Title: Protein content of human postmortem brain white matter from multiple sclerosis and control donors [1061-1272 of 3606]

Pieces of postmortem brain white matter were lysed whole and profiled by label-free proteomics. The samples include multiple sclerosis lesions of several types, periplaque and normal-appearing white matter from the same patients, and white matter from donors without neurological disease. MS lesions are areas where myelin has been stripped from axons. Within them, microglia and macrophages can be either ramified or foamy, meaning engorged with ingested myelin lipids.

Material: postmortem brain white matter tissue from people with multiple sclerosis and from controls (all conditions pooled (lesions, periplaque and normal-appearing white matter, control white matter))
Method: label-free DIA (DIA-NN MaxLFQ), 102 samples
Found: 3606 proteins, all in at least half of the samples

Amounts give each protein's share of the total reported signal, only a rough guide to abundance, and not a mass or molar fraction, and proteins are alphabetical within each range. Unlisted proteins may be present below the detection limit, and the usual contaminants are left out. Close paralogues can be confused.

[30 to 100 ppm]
gene	protein_name
ABHD10	Palmitoyl-protein thioesterase ABHD10, mitochondrial
ABLIM1	Actin-binding LIM protein 1
ACADM	Medium-chain specific acyl-CoA dehydrogenase, mitochondrial
ACAN	Aggrecan core protein
ACTBL2	Beta-actin-like protein 2
ACTR10	Actin-related protein 10
ACTR1B	Beta-centractin
AHSA1	Activator of 90 kDa heat shock protein ATPase homolog 1
ALCAM	CD166 antigen
ALDH1L2	Mitochondrial 10-formyltetrahydrofolate dehydrogenase
ALDH3A2	Aldehyde dehydrogenase family 3 member A2
ANK3	Ankyrin-3
ANKFY1	Rabankyrin-5
AP1B1	AP-1 complex subunit beta-1
APOOL	MICOS complex subunit MIC27
APP	Amyloid-beta precursor protein
APRT	Adenine phosphoribosyltransferase
ARF5	ADP-ribosylation factor 5
ARL2	ADP-ribosylation factor-like protein 2
ARL6IP5	PRA1 family protein 3
ARL8A	ADP-ribosylation factor-like protein 8A
ARPP21	cAMP-regulated phosphoprotein 21
ASAH1	Acid ceramidase
ASMTL	Probable bifunctional dTTP/UTP pyrophosphatase/methyltransferase protein
ATOX1	Copper transport protein ATOX1
ATP6V0A1	V-type proton ATPase 116 kDa subunit a 1
ATP6V1F	V-type proton ATPase subunit F
AUH	Methylglutaconyl-CoA hydratase, mitochondrial
BBOX1	Gamma-butyrobetaine dioxygenase
BCKDHB	2-oxoisovalerate dehydrogenase subunit beta, mitochondrial
BLVRA	Biliverdin reductase A
BOLA2	BolA-like protein 2
CAPRIN1	Caprin-1
CCDC6	Coiled-coil domain-containing protein 6
CDC42EP1	Cdc42 effector protein 1
CHL1	Neural cell adhesion molecule L1-like protein
CKAP5	Cytoskeleton-associated protein 5
CLASP2	CLIP-associating protein 2
CMBL	Carboxymethylenebutenolidase homolog
COL1A2	Collagen alpha-2(I) chain
COL6A3	Collagen alpha-3(VI) chain
COPS4	COP9 signalosome complex subunit 4
CORO1B	Coronin-1B
COX6A1	Cytochrome c oxidase subunit 6A1, mitochondrial
COX7C	Cytochrome c oxidase subunit 7C, mitochondrial
CPT1A	Carnitine O-palmitoyltransferase 1, liver isoform
CSDE1	Cold shock domain-containing protein E1
CSK	Tyrosine-protein kinase CSK
CTPS2	CTP synthase 2
CUTA	Protein CutA
CYB5R1	NADH-cytochrome b5 reductase 1
CZIB	CXXC motif containing zinc binding protein
DBN1	Drebrin
DBNL	Drebrin-like protein
DCTN3	Dynactin subunit 3
DCTN4	Dynactin subunit 4
DCXR	L-xylulose reductase
DLAT	Dihydrolipoyllysine-residue acetyltransferase component of pyruvate dehydrogenase complex, mitochondrial
DNAJA2	DnaJ homolog subfamily A member 2
DPP7	Dipeptidyl peptidase 2
EIF6	Eukaryotic translation initiation factor 6
EML2	Echinoderm microtubule-associated protein-like 2
ENTPD2	Ectonucleoside triphosphate diphosphohydrolase 2
ETFDH	Electron transfer flavoprotein-ubiquinone oxidoreductase, mitochondrial
FAM177A1	Protein FAM177A1
FARP1	FERM, ARHGEF and pleckstrin domain-containing protein 1
FECH	Ferrochelatase, mitochondrial
FGB	Fibrinogen beta chain
FIS1	Mitochondrial fission 1 protein
FLOT1	Flotillin-1
FLOT2	Flotillin-2
GAA	Lysosomal alpha-glucosidase
GALM	Galactose mutarotase
GARS1	Glycine--tRNA ligase
GBE1	1,4-alpha-glucan-branching enzyme
GDAP1	Ganglioside-induced differentiation-associated protein 1
GIT1	ARF GTPase-activating protein GIT1
GMPR2	GMP reductase 2
GNA11	Guanine nucleotide-binding protein subunit alpha-11
GNG5	Guanine nucleotide-binding protein G(I)/G(S)/G(O) subunit gamma-5
GNPDA2	Glucosamine-6-phosphate deaminase 2
GPD2	Glycerol-3-phosphate dehydrogenase, mitochondrial
GPRC5B	G-protein coupled receptor family C group 5 member B
HARS1	Histidine--tRNA ligase, cytoplasmic
HDAC11	Histone deacetylase 11
HDGF	Hepatoma-derived growth factor
HEXA	Beta-hexosaminidase subunit alpha
HINT2	Adenosine 5'-monophosphoramidase HINT2
HNRNPL	Heterogeneous nuclear ribonucleoprotein L
HP1BP3	Heterochromatin protein 1-binding protein 3
HSPA12B	Heat shock 70 kDa protein 12B
IAH1	Isoamyl acetate-hydrolyzing esterase 1 homolog
IARS2	Isoleucine--tRNA ligase, mitochondrial
ICAM1	Intercellular adhesion molecule 1
IDH3B	Isocitrate dehydrogenase [NAD] subunit beta, mitochondrial
IDH3G	Isocitrate dehydrogenase [NAD] subunit gamma, mitochondrial
IGKV2-40/IGKV2D-40	Immunoglobulin kappa variable 2-40
ILK	Scaffold protein ILK
INF2	Inverted formin-2
IST1	IST1 homolog
ISYNA1	Inositol-3-phosphate synthase 1
KCNA1	Potassium voltage-gated channel subfamily A member 1
KCTD12	BTB/POZ domain-containing protein KCTD12
KIF2A	Kinesin-like protein KIF2A
KLC1	Kinesin light chain 1
KPNA6	Importin subunit alpha-7
KTN1	Kinectin
LIPE	Hormone-sensitive lipase
MAP6D1	MAP6 domain-containing protein 1
MAPRE1	Microtubule-associated protein RP/EB family member 1
MCCC2	Methylcrotonoyl-CoA carboxylase beta chain, mitochondrial
ME2	NAD-dependent malic enzyme, mitochondrial
MINK1	Misshapen-like kinase 1
MPP1	55 kDa erythrocyte membrane protein
MTAP	S-methyl-5'-thioadenosine phosphorylase
MTARC2	Mitochondrial amidoxime reducing component 2
MTCH1	Mitochondrial carrier homolog 1
MVP	Major vault protein
MYADM	Myeloid-associated differentiation marker
MYH14	Myosin-14
NADK2	NAD kinase 2, mitochondrial
NAGK	N-acetyl-D-glucosamine kinase
NANS	N-acetylneuraminate-9-phosphate synthase
NAP1L4	Nucleosome assembly protein 1-like 4
NCALD	Neurocalcin-delta
NCAN	Neurocan core protein
NCKAP1	Nck-associated protein 1
NDRG3	Protein NDRG3
NDUFA5	NADH dehydrogenase [ubiquinone] 1 alpha subcomplex subunit 5
NDUFA6	NADH dehydrogenase [ubiquinone] 1 alpha subcomplex subunit 6
NDUFB9	NADH dehydrogenase [ubiquinone] 1 beta subcomplex subunit 9
NDUFS6	NADH dehydrogenase [ubiquinone] iron-sulfur protein 6, mitochondrial
NID1	Nidogen-1
NQO2	Ribosyldihydronicotinamide dehydrogenase [quinone]
NT5C	5'(3')-deoxyribonucleotidase, cytosolic type
NUDC	Nuclear migration protein nudC
OPA1	Dynamin-like GTPase OPA1, mitochondrial
OPCML	Opioid-binding protein/cell adhesion molecule
OXSR1	Serine/threonine-protein kinase OSR1
PANK4	4'-phosphopantetheine phosphatase
PCYT2	Ethanolamine-phosphate cytidylyltransferase
PFDN2	Prefoldin subunit 2
PFKFB2	6-phosphofructo-2-kinase/fructose-2,6-bisphosphatase 2
PGM3	Phosphoacetylglucosamine mutase
PGRMC2	Membrane-associated progesterone receptor component 2
PHYHD1	Phytanoyl-CoA dioxygenase domain-containing protein 1
PHYHIP	Phytanoyl-CoA hydroxylase-interacting protein
PIR	Pirin
PNP	Purine nucleoside phosphorylase
PPIF	Peptidyl-prolyl cis-trans isomerase F, mitochondrial
PPIL1	Peptidyl-prolyl cis-trans isomerase-like 1
PPM1A	Protein phosphatase 1A
PPME1	Protein phosphatase methylesterase 1
PPP2R2A	Serine/threonine-protein phosphatase 2A 55 kDa regulatory subunit B alpha isoform
PRPSAP2	Phosphoribosyl pyrophosphate synthase-associated protein 2
PSMA7	Proteasome subunit alpha type-7
PSMD11	26S proteasome non-ATPase regulatory subunit 11
PSMD12	26S proteasome non-ATPase regulatory subunit 12
PSMD2	26S proteasome non-ATPase regulatory subunit 2
PSMD8	26S proteasome non-ATPase regulatory subunit 8
PSME1	Proteasome activator complex subunit 1
PTGR1	Prostaglandin reductase 1
PTRHD1	Putative peptidyl-tRNA hydrolase PTRHD1
RAB31	Ras-related protein Rab-31
RAB5B	Ras-related protein Rab-5B
RANBP1	Ran-specific GTPase-activating protein
RCN1	Reticulocalbin-1
RPL10	Large ribosomal subunit protein uL16
RPL15	Large ribosomal subunit protein eL15
RPL18	Large ribosomal subunit protein eL18
RPL19	Large ribosomal subunit protein eL19
RPL23A	Large ribosomal subunit protein uL23
RPL26	Large ribosomal subunit protein uL24
RPL27	Large ribosomal subunit protein eL27
RPL27A	Large ribosomal subunit protein uL15
RPL30	Large ribosomal subunit protein eL30
RPS12	Small ribosomal subunit protein eS12
RPS16	Small ribosomal subunit protein uS9
RPS2	Small ribosomal subunit protein uS5
RPS3A	Small ribosomal subunit protein eS1
RTRAF	RNA transcription, translation and transport factor protein
RUVBL1	RuvB-like 1
S100A11	Protein S100-A11
SDCBP	Syntenin-1
SDSL	Serine dehydratase-like
SGTA	Small glutamine-rich tetratricopeptide repeat-containing protein alpha
SLC25A13	Electrogenic aspartate/glutamate antiporter SLC25A13, mitochondrial
SLC9A1	Sodium/hydrogen exchanger 1
SNRPD3	Small nuclear ribonucleoprotein Sm D3
SNRPE	Small nuclear ribonucleoprotein E
SNX1	Sorting nexin-1
SPR	Sepiapterin reductase
SRP14	Signal recognition particle 14 kDa protein
STAT1	Signal transducer and activator of transcription 1-alpha/beta
STK39	STE20/SPS1-related proline-alanine-rich protein kinase
SURF4	Surfeit locus protein 4
SYNGR1	Synaptogyrin-1
TIPRL	TIP41-like protein
TKFC	Triokinase/FMN cyclase
TOM1	Target of Myb1 membrane trafficking protein
TRIM28	Transcription intermediary factor 1-beta
TTC1	Tetratricopeptide repeat protein 1
TUBB6	Tubulin beta-6 chain
TXNRD1	Thioredoxin reductase 1, cytoplasmic
UBA3	NEDD8-activating enzyme E1 catalytic subunit
UBA6	Ubiquitin-like modifier-activating enzyme 6
UBXN6	UBX domain-containing protein 6
UFL1	E3 UFM1-protein ligase 1
USO1	General vesicular transport factor p115
VAT1L	Synaptic vesicle membrane protein VAT-1 homolog-like
XRCC6	X-ray repair cross-complementing protein 6
YARS1	Tyrosine--tRNA ligase, cytoplasmic